Title: Mus musculus Pumilio homolog 3 (Pum3)

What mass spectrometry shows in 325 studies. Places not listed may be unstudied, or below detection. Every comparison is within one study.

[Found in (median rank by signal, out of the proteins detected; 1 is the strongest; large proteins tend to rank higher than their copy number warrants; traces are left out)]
• MIN6 cells	#130 of 8300 (1 study)
• B16-F10 cells	#440 of 7400 (1 study)
• E0771 cells	#440 of 6000 (1 study)
• Ba/F3 cells	#650 of 4900 (3 studies, 590 to 750)
• LLC cells	#690 of 5500 (1 study)
• lymph node T cells	#800 of 7000 (1 study)
• LM3 cells	#740 of 5800 (1 study)
• gastruloids	#700 of 5000 (1 study)
• retinal progenitor cells	#740 of 4700 (1 study)
• blood progenitor cells	#970 of 8300 (1 study)
• NSC-34 cells	#880 of 6300 (1 study)
• N9 microglia	#890 of 6300 (1 study)
• activated B cells	#1000 of 7800 (2 studies, 750 to 1300)
• embryo	#870 of 5700 (1 study)
• CT26 cells	#550 of 2100 (1 study)
• muscle satellite cells	#630 of 2700 (1 study)
• head	#950 of 5800 (1 study)
• IMG microglial cells	#1100 of 7700 (2 studies, 860 to 1300)
• MH22a cells	#1000 of 6300 (1 study)
• embryonic stem cells	#940 of 5000 (25 studies, middle half 680 to 1300)
• Neuro-2a cells	#1100 of 6900 (3 studies, 1000 to 1300)
• Th2 cells	#1100 of 7200 (2 studies, 1100 to 1200)
• Pfa1 embryonic fibroblasts	#700 of 2800 (1 study)
• immortalized macrophages	#980 of 4900 (1 study)
• pre-B cells	#780 of 3100 (1 study)
• Y1 cells	#820 of 3400 (1 study)
• BV-2 cells	#1100 of 6100 (4 studies, 660 to 1600)
• cytotoxic T cells	#1200 of 6600 (5 studies, 990 to 1300)
• T-cell blasts	#930 of 4100 (1 study)
• anterior presomitic mesoderm	#1300 of 7500 (1 study)
• MEF cells	#1100 of 5100 (1 study)
• bone marrow inflammatory monocytes	#1200 of 6700 (1 study)
• preCFU-E bone marrow progenitors	#1000 of 4400 (1 study)
• Hoxb8 progenitor cells	#1100 of 4800 (1 study)
• fibroblasts	#1200 of 6400 (2 studies, 930 to 1500)
• embryo head	#1300 of 7400 (1 study)
• colon epithelial cells	#1300 of 6800 (3 studies, 1100 to 3500)
• spleen B cells	#1200 of 5900 (2 studies, 1100 to 1300)
• pluripotent stem cells	#1300 of 7000 (1 study)
• MutuDC cells	#1200 of 6400 (1 study)
• colon epithelium (Mus musculus with Citrobacter rodentium)	#1200 of 6300 (1 study)
• spermatocytes	#1300 of 7000 (1 study)
• activated CD4+ T cells	#1100 of 4600 (2 studies, 1000 to 1100)
• primary myoblasts	#1100 of 5000 (2 studies, 690 to 1500)
• small cell lung cancer cells	#1200 of 5700 (1 study)
• somites	#1400 of 7500 (1 study)
• CD8+ T cells	#1300 of 6600 (13 studies, middle half 1100 to 1500)
• spermatogonia	#1300 of 5900 (2 studies, 1200 to 1300)
• posterior presomitic mesoderm	#1400 of 7400 (1 study)
• NIH-3T3 cells	#1200 of 5300 (6 studies, 600 to 2600)
• B cells	#1400 of 6000 (3 studies, 1300 to 2400)
• AML cells	#1400 of 5600 (1 study)
• T cells	#1400 of 6100 (3 studies, 1200 to 1500)
• spinal cord neural stem cells	#1400 of 5400 (1 study)
• KPK cells	#1100 of 3700 (1 study)
• marginal zone B cells	#1300 of 4900 (1 study)
• splenic marginal zone B cells	#1300 of 4900 (1 study)
• iKras PDAC cells	#1400 of 5100 (1 study)
• hepatoma cells	#1800 of 8600 (1 study)
• Th17 cells	#1300 of 4600 (2 studies, 1200 to 1400)
• leukemia stem cells	#1500 of 6100 (2 studies, 1200 to 1800)
• naive CD8+ T cells	#1300 of 4700 (2 studies, 1100 to 1500)
• Hepa 1-6 cells	#1700 of 7800 (1 study)
• Pfa1 cells	#1300 of 4100 (1 study)
• BMA3.1A7 cells	#1500 of 5500 (1 study)
• AML12 cells	#1300 of 4100 (3 studies, 1100 to 1600)
• bEnd.3 cells	#1500 of 5600 (1 study)
• hematopoietic progenitor cells	#1700 of 6600 (1 study)
• muscle stem cells	#1600 of 5900 (2 studies, 1400 to 1800)
• bone marrow pro/pre-B cells	#1400 of 4200 (1 study)
• tenocytes	#1700 of 6200 (1 study)
• preMegE bone marrow progenitors	#1400 of 4200 (1 study)
• J774A.1 cells	#1700 of 5900 (1 study)
• kidney medullary cells	#1400 of 4200 (1 study)
• spinal cord macrophages	#2100 of 8400 (1 study)
• cortical astrocytes	#1800 of 6500 (1 study)
• lung tumor-derived cells	#980 of 1800 (1 study)
• lung adenocarcinoma cells	#1700 of 5500 (1 study)
• RAW264.7 cells (Mus musculus with Streptococcus suis)	#1200 of 2800 (1 study)
• pancreatic cancer organoids	#1700 of 5100 (1 study)
• CD4+ T cells	#2000 of 6600 (8 studies, middle half 1400 to 2200)
• KP-1 cells	#1500 of 3600 (1 study)
• B16 cells	#1800 of 5600 (1 study)
• thymus	#2200 of 7900 (2 studies, 1900 to 2500)
• cortical GFP-negative cells	#1600 of 3900 (2 studies, 1100 to 2000)
• intestinal organoids	#1800 of 5300 (2 studies, 1300 to 2400)
• RAW264.7 cells	#1900 of 5300 (3 studies, 890 to 2300)
• pancreas	#2200 of 7400 (2 studies, 1400 to 3100)
• embryonic fibroblasts	#1800 of 5000 (23 studies, middle half 1500 to 2100)
• CLU177 cells	#1700 of 4100 (1 study)
• microglia	#2200 of 7000 (5 studies, 520 to 3200)
• pericytes	#1900 of 5000 (1 study)
• mammary tumor cells	#1400 of 2700 (1 study)
• CGR8 cells	#2100 of 6000 (1 study)
• spinal cord stem cell cultures	#1900 of 4900 (1 study)
• blastocyst	#1900 of 4300 (4 studies, 940 to 2800)
• bone marrow monocytes	#1800 of 4100 (1 study)
• cortical neurons (Mus musculus with West Nile virus)	#2000 of 4800 (1 study)
• Hoxb8-FL cells	#1500 of 2600 (1 study)
• hepatocytes	#2500 of 7100 (2 studies, 2100 to 2900)
• spleen	#2500 of 7500 (9 studies, middle half 2300 to 2900)
• lineage-negative bone marrow cells	#1900 of 4000 (1 study)
• natural killer cells	#2100 of 4600 (1 study)
• γδT17 cells	#2400 of 6100 (1 study)
• immortalized bone marrow-derived macrophages	#2000 of 4400 (5 studies, 500 to 2700)
• cancer-associated fibroblasts	#2400 of 5500 (1 study)
• mIMCD-3 cells	#2300 of 5100 (2 studies, 1600 to 3000)
• macrophages	#2400 of 5500 (2 studies, 2100 to 2700)
• C2C12 cells	#2500 of 6100 (2 studies, 2300 to 2800)
• glomeruli	#3200 of 9700 (1 study)
• cortical neurons	#2400 of 5500 (5 studies, 2200 to 4000)
• naive CD4+ T cells	#1900 of 3500 (2 studies, 1200 to 2700)
• preosteoclasts	#2500 of 5600 (1 study)
• liver-recruited macrophages	#2300 of 4600 (1 study)
• peritoneal exudate cells	#2300 of 4700 (1 study)
• lung tumor	#2300 of 4400 (1 study)
• pelvis	#2600 of 6100 (1 study)
• forebrain	#3000 of 7600 (1 study)
• induced regulatory T cells	#2200 of 3800 (1 study)
• pancreatic cancer cells	#3000 of 7100 (1 study)
• forearm bone	#2800 of 6400 (1 study)
• heart	#2600 of 5400 (2 studies, 720 to 4500)
• osteoclasts	#2100 of 3400 (1 study)
• fetal liver HSPCs	#2200 of 3800 (1 study)
• activated splenocytes	#2600 of 5000 (1 study)
• cardiac outflow tract	#2900 of 6200 (1 study)
• calvaria	#2500 of 4600 (1 study)
• inhibitory forebrain neurons	#2300 of 3800 (1 study)
• GT1-7 cells	#2400 of 4200 (1 study)
• lung fibroblasts	#3100 of 7100 (1 study)
• neural stem cells	#2400 of 4000 (3 studies, 1400 to 3100)
• glomerulus	#2900 of 6200 (2 studies, 2100 to 3800)
• bone marrow-derived macrophages	#3000 of 6300 (6 studies, 1600 to 3500)
• femur	#3000 of 6200 (1 study)
• calvarial osteoblasts	#2600 of 4800 (1 study)
• testis	#3600 of 8900 (2 studies, 2000 to 5200)
• paw skin	#3200 of 6900 (2 studies, 2600 to 3700)
• kidney glomerulus	#3700 of 8800 (1 study)
• small intestine	#3100 of 6000 (2 studies, 2800 to 3500)
• round spermatids	#3400 of 7000 (1 study)
• pancreatic epithelial cells	#3000 of 5400 (1 study)
• splenic red pulp macrophages	#3300 of 6400 (1 study)
• cultured microglia	#3500 of 7000 (1 study)
• neocortex	#3000 of 5100 (1 study)
• bone marrow	#3700 of 7600 (2 studies, 3600 to 3800)
• skin fibroblasts	#3100 of 5400 (1 study)
• cerebellum	#3400 of 6400 (2 studies, 2700 to 4100)
• peritoneal macrophages	#3600 of 6800 (1 study)
• glomerular endothelial cells	#2800 of 4000 (1 study)
• liver	#3700 of 6500 (22 studies, middle half 3100 to 4400)
• intestinal epithelial cells	#3900 of 7300 (1 study)
• dorsal root ganglion	#4400 of 8800 (2 studies, 4000 to 4700)
• mast cells	#3800 of 6600 (1 study)
• podocytes	#4000 of 7400 (1 study)
• hippocampal neurons	#4200 of 8000 (1 study)
• colon (Mus musculus with Citrobacter rodentium)	#3300 of 4700 (1 study)
• primary neurons	#4600 of 9200 (1 study)
• colon	#4500 of 8800 (3 studies, 3400 to 5100)
• ovary	#4000 of 6900 (2 studies, 3500 to 4500)
• lung	#4300 of 7400 (6 studies, 2900 to 5000)
• blood myeloid cells	#3900 of 6000 (1 study)
• brown adipose tissue	#3700 of 5300 (1 study)
• mini-oocytes	#4100 of 6000 (1 study)
• diaphragm	#4200 of 6100 (1 study)
• gonadal white adipocytes	#4700 of 7600 (1 study)
• intestine	#5000 of 8000 (1 study)
• kidney	#5500 of 9400 (2 studies, 4600 to 6400)
• thoracic aorta	#5100 of 7900 (1 study)
• striatum	#5700 of 8800 (1 study)
• brain	#6000 of 9700 (2 studies, 5600 to 6500)
• visceral adipose tissue	#6000 of 8700 (1 study)

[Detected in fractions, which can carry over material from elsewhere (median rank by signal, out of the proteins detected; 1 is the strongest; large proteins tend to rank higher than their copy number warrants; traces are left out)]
• embryonic stem cells, nucleus	#180 of 4900 (2 studies, 110 to 240)
• embryonic stem cells, chromatin	#160 of 3400 (6 studies, 140 to 360)
• pluripotent stem cells, chromatin	#230 of 5600 (1 study)
• embryonic stem cells, mitotic chromosomes	#190 of 3100 (1 study)
• liver, pericentric heterochromatin	#190 of 2100 (1 study)
• epiblast stem cells, chromatin	#300 of 4000 (1 study)
• early differentiated embryonic stem cells, chromatin	#330 of 4200 (1 study)
• embryonic fibroblasts, chromatin gradient fraction 5	#140 of 570 (1 study)
• T-cell blasts, exosomes	#380 of 3100 (1 study)
• embryonic fibroblasts, chromatin gradient fraction 4	#300 of 1900 (1 study)
• leptotene/zygotene spermatocytes, chromatin	#300 of 1700 (1 study)
• iKras PDAC cells, RNA-bound proteins (OOPS interface)	#380 of 2200 (1 study)
• stem cells, chromatin	#760 of 4600 (1 study)
• forebrain excitatory neurons, nucleus	#530 of 2100 (1 study)
• C2C12 cells, nucleus	#910 of 5800 (1 study)
• neocortex, 80S ribosomes	#600 of 2200 (1 study)
• mesothelial cells, membranes	#1000 of 6000 (1 study)
• liver, nucleus	#720 of 2800 (1 study)
• hepatic stellate cells, membranes	#930 of 3900 (1 study)
• bone marrow, membranes	#1400 of 8500 (1 study)
• T-cell blasts, T-cell immunological synaptosomes	#960 of 3300 (1 study)
• bone marrow, cytoplasm	#1700 of 8000 (1 study)
• small intestinal epithelial cells, membranes	#1500 of 6400 (1 study)

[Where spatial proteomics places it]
• nucleus	liver, RAW264.7 cells
• nucleus, non-chromatin	E14TG2a cells

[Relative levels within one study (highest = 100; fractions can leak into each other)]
• blastocyst 100, morula 64, 8-cell embryo 53, 4-cell embryo 19, down to MII oocytes 13
• BV-2 cells 100, microglia 29, cultured microglia 21
• paw skin 100, dorsal root ganglion 84, sciatic nerve 50, dorsal spinal cord 16
• fractions of neural stem cells: nucleus 100, whole 16, cytosol 11

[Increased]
• 8-cell embryo vs 4-cell embryo — mouse oocytes and preimplantation embryos — 2.4-fold (n=3)
• angiotensin II infusion vs no angiotensin II, in control mice — whole aorta of Srf-floxed mice treated with tamoxifen — 1.9-fold (n=6)
• LPS + IL-4 stimulation vs naive — primary B cells from mouse lymph nodes, activated in culture — 1.9-fold (n=3)
• activated vs naive — primary B cells from mouse lymph nodes — 1.9-fold (n=3)
• LPS and IL-4 (24 h) vs naive — CD19+ B cells sorted from lymph nodes of adult C57BL/6 mice — 1.9-fold (n=3)
• anti-IgM + anti-CD40 (40 h) vs naive — B cells purified from lymph nodes of adult C57BL/6 mice — 1.6-fold (n=3)
• blastocyst vs full-grown oocyte — blastocysts from C57BL/6J female x PWK/PhJ male mice, cultured in vitro from 8-cell embryos vs full-grown oocytes of C57BL/6J female mice — quantified only in Blastocyst (n=2)
• CD3/CD28 activation for 24 h vs non-stimulated, empty vector — primary CD4+ T cells from mice transduced with an empty vector — 1.7-fold (n=4)
• CD3/CD28 activation for 48 h vs non-stimulated, empty vector — primary CD4+ T cells from mice transduced with an empty vector — 1.8-fold (n=4)
• CD3/CD28 stimulation for 48 h vs not stimulated, Foxk1 knockout — CD8+ T cells from wild-type mice — 1.7-fold (n=4)
• DSS colitis vs untreated — FFPE colon tissue of mice — 3.1-fold (n=3)
• wild-type C. rodentium-attached cells (6 dpi) vs uninfected — EpCAM+ colonic epithelial cells sorted from distal colon of C57BL/6 mice — 1.6-fold (n=3)
• CRM12 C. rodentium-attached cells (6 dpi) vs uninfected — EpCAM+ colonic epithelial cells sorted from distal colon of C57BL/6 mice — 1.5-fold (n=3)
• CYLD-deficient vs wild-type, day 3 of reprogramming — mouse embryonic fibroblasts and early iPSC colonies during reprogramming with Yamanaka factors — 1.7-fold (n=3)
• CYLD-deficient vs wild-type, day 4 of reprogramming — mouse embryonic fibroblasts and early iPSC colonies during reprogramming with Yamanaka factors — 2.1-fold (n=3)
• day 3 vs day 0 of reprogramming, CYLD-deficient — mouse embryonic fibroblasts and early iPSC colonies during reprogramming with Yamanaka factors — 1.7-fold (n=3)
• CHIR99021 only (PD0325901 withdrawn) for 3 days vs 2iL — mouse E14Tg2a embryonic stem cells — 1.6-fold (n=3)
• Kras G12D induction (doxycycline 24 h) vs uninduced — RNA-crosslinked protein interface fraction (OOPS) of mouse iKras pancreatic ductal adenocarcinoma cells — 1.5-fold (n=6)
• Pam3CSK4 (100 ng/mL, 6 h) vs untreated — immortalized bone-marrow-derived macrophages from mice — 1.7-fold (n=3)
• extracellular Kdo2-lipid A (1 ng/mL, 24 h) vs untreated — immortalized bone-marrow-derived macrophages from mice — 1.8-fold (n=3)
• Pam3CSK4 priming then transfected Kdo2-lipid A vs untreated — immortalized bone-marrow-derived macrophages from mice — 2.1-fold (n=3)
• wild-type Citrobacter rodentium infection vs uninfected — intestinal epithelial cells isolated from the colon of mice — 2-fold (n=2)
• liver-specific Lonp1 knockout vs wild type — liver of mice — 2.6-fold (n=3)
• osmotic stress (sucrose 450 mosm/L, 24 h) vs control medium, both mock transfected — mouse embryonic fibroblast (MEF) cells — 1.6-fold (n=5)
• osmotic stress (sucrose 450 mosm/L, 24 h) vs control medium, both Bpgm knockdown — mouse embryonic fibroblast (MEF) cells — 1.5-fold (n=5)
• 24 h activation with anti-CD3/CD28 vs resting, young mice — naive CD4+ T cells purified from spleens of mice — 2.5-fold (n=3)
• cycloheximide vs control — mouse NIH/3T3 fibroblasts — 1.7-fold (n=4)

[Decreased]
• rapamycin vs no rapamycin, both with anti-IgM + anti-CD40 + IL-4 — primary B cells from mouse lymph nodes, activated in culture — 1.5-fold (n=3)
• quizartinib (24 h) vs untreated — mouse Ba/F3 cells expressing FLT3-ITD with the insertion in the juxtamembrane domain — 1.6-fold (n=4)
• quizartinib (24 h) vs untreated — mouse Ba/F3 cells expressing FLT3-ITD with the insertion in the tyrosine kinase domain — 1.6-fold (n=4)
• DSS colitis day 80 vs healthy — decellularized extracellular matrix of colon from mice — 3.6-fold (n=5)
• C. rodentium-attached vs non-attached cells, wild-type infection at 6 dpi — EpCAM+ colonic epithelial cells sorted from distal colon of C57BL/6 mice — 1.9-fold (n=3)
• C. rodentium-attached vs non-attached cells, CRM12 infection at 6 dpi — EpCAM+ colonic epithelial cells sorted from distal colon of C57BL/6 mice — 1.7-fold (n=3)
• oxaliplatin (50 uM, 48 h) vs vehicle — cultured dorsal root ganglion explants of adult wild-type mice — 2-fold (n=4)
• oxaliplatin (25 uM, 48 h) vs vehicle — cultured dorsal root ganglion explants of adult wild-type mice — 1.9-fold (n=4)
• 2i + LIF medium vs serum + LIF medium — chromatin purified by SPACE from 46C mouse embryonic stem cells — 2-fold (n=2)
• day 4 neutrophils vs day 0 progenitors, control cells — neutrophils differentiated from mouse Hoxb8 cells for 4 days vs mouse Hoxb8 cell-derived progenitors, before differentiation — 5.8-fold (n=3)
• differentiated enterocyte-like state (Wnt inhibition with IWP-2) vs crypt-like state (Wnt stimulation with CHIR99021) — mini-gut organoids grown from mouse Lgr5+ intestinal stem cells in Matrigel — 3.3-fold (n=3)
• differentiated (Wnt inhibition, IWP-2) vs crypt-like (Wnt stimulation, CHIR99021) — mini-gut organoids grown in Matrigel from mouse Lgr5+ intestinal stem cells — 3.3-fold (n=3)
• 4 weeks vs 1 week of age — kidney of C57BL/6J mice — 2.4-fold (n=10)
• late 1-cell embryo vs MII oocyte — mouse oocytes and preimplantation embryos — quantified only in MII oocyte (n=3)
• 450 mOsm/l medium vs 350 mOsm/l control, both at 37 °C — quiescent primary lung fibroblasts from mice, grown to confluence in culture — 1.6-fold (n=2)
• Neisseria OMVs (50 µg/mL, 24 h) vs PBS — mouse macrophages in culture — 1.6-fold (n=3)
• LPS (100 ng/ml, 24 h) vs untrained — macrophages differentiated in culture from mouse Hoxb8 progenitors with M-CSF — 1.6-fold (n=4)
• poly(I:C) (10 µg/ml, 24 h) vs untrained — macrophages differentiated in culture from mouse Hoxb8 progenitors with M-CSF — 2.1-fold (n=4)
• P0 vs E17 — neocortex lysate of CD-1 mice — 3-fold (n=3)
• E17 vs E15.5 — polysome fraction from neocortex of CD-1 mice — 1.9-fold (n=3)
• postnatal day 5 vs day 2 — oocytes isolated from mouse ovaries — 2.4-fold (n=6)
• early pachytene vs zygotene spermatocytes — sorted male germ cells from mouse testis — 1.7-fold (n=3)
• early diplotene vs late pachytene spermatocytes — sorted male germ cells from mouse testis — 1.7-fold (n=3)

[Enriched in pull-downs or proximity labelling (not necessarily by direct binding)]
• IRSp53-GFP pull-down vs GFP alone, both untreated — anti-GFP pull-downs from mouse CAD cells — quantified only in IRSp53 untreated (n=5)
• Mta2-GFP pull-down vs untagged control pull-down, both after Mbd3 deletion — anti-GFP pull-downs from nuclear extracts of mouse E14 embryonic stem cells — 2.2-fold (n=3, technical repeats)
• flow-sorted mitotic chromosomes vs mitotic lysate pellet — mitotic lysate pellet of metaphase-arrested mouse E14Tg2a embryonic stem cells — 4.5-fold (n=3)
• EU-labelled vs no-EU control, 0 h of NANOG degradation — EU-RNA click-chemistry pull-downs from mouse embryonic stem cells — quantified only in EU 0 h (n=3)
• EU-labelled vs no-EU control, 2 h of NANOG degradation — EU-RNA click-chemistry pull-downs from mouse embryonic stem cells — quantified only in EU 2 h (n=3)
• EU-labelled vs no-EU control, 6 h of NANOG degradation — EU-RNA click-chemistry pull-downs from mouse embryonic stem cells — 4.5-fold (n=3)
• Flag-SUZ12-L pull-down vs untagged Suz12 knockout — anti-FLAG pull-downs from nuclear extracts of mouse embryonic stem cells — 14-fold (n=3)
• anti-SUZ12 IP vs IgG control IP — immunoprecipitations from nuclear extracts of mouse E14 embryonic stem cells — 3.8-fold (n=3)
• HRP-coated E. coli phagosome labeling vs unlabeled E. coli control — phagosome lumen proximity-labeling pull-downs from immortalized mouse bone marrow-derived macrophages — 2-fold (n=3)
• FLAG-Trnp1 pull-down vs untagged Trnp1 control — anti-FLAG pull-downs from nuclear extracts of mouse P19 cells expressing Trnp1 — 2.5-fold (n=3)
• EED pull-down from wild-type vs Eed knockout cells — anti-EED pull-downs from mouse trophoblast stem cells — quantified only in wild type (n=3)

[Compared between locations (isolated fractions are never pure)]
• GFP-positive interneurons vs GFP-negative cells, both from sham mice — Mus musculus — 2.9-fold higher (n=6)
• dorsal spinal cord vs dorsal root ganglia — Mus musculus — 5.1-fold lower (n=6)
• lung vs liver, ZT7 — Mus musculus nuclear extract — 3.2-fold lower (n=3)
• nucleus vs whole cell input — mouse neural stem cells — 6.2-fold higher (n=4)
• nucleus vs cytosol — mouse neural stem cells — 9-fold higher (n=4)
• sorted mast cells vs total peritoneal exudate cells — Mus musculus — 1.9-fold lower (n=6)
• pDC vs cDC1 — Mus musculus — 1.9-fold lower (n=4)
• pDC vs cDC2 — Mus musculus — 1.5-fold lower (n=4)
• preCFU-E vs preMegE, both wild type — Mus musculus — 1.6-fold higher (n=3)
• exosomes vs parental cell lysate — Mus musculus T-cell blasts — 7.6-fold higher (n=3)
• exosomes vs parental cell lysate — Mus musculus T-cell blasts — 4.2-fold higher (n=3)

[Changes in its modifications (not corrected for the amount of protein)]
• S13 phosphorylation (Q8BKS9): day 3 vs day 1 after plating, wild-type Erk1 — mouse NIH3T3 cell clones stably expressing human Erk1 — 3.5-fold lower (n=3)
• S13 phosphorylation (Q8BKS9): day 3 vs day 1 after plating, Erk1 R84H — mouse NIH3T3 cell clones stably expressing human Erk1 — 2.8-fold lower (n=3)
• S13 phosphorylation (Q8BKS9): day 3 vs day 1 after plating, Erk1 R84S — mouse NIH3T3 cell clones stably expressing human Erk1 — 2.5-fold lower (n=3)
• S99 phosphorylation (Q8BKS9): EPO vs untreated, wild-type JAK2 — mouse Ba/F3 pro-B cells expressing JAK2 — 1.9-fold lower (n=4)